Plasmodium falciparum PF3D7_1334100, Origin recognition complex subunit 1

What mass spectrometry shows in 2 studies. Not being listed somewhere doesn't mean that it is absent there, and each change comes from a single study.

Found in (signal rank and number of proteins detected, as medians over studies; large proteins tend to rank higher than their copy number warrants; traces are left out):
• cultured cells	#2500 of 3900 (2 studies, 2100 to 2800)
• gametocytes	#2900 of 4300 (1 study)

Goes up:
• Plasmodium falciparum gametocytes in cultured human red blood cells; GD1 knockout vs wild type, day 3: 1.6× (n=5)

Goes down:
• Plasmodium falciparum parasites in cultured human red blood cells, whole cell lysate; GID2 knockout vs wild type: 1.6× (n=5)
• Plasmodium falciparum IGP2 gametocytes in cultured human red blood cells; DPL deletion vs wild type, day 6: 3.2× (n=4)
• Plasmodium falciparum IGP2 gametocytes in cultured human red blood cells; DPL deletion vs wild type, day 9: 4× (n=4)
• Plasmodium falciparum IGP2 gametocytes in cultured human red blood cells; DPL deletion vs wild type, day 12: 5.6× (n=4)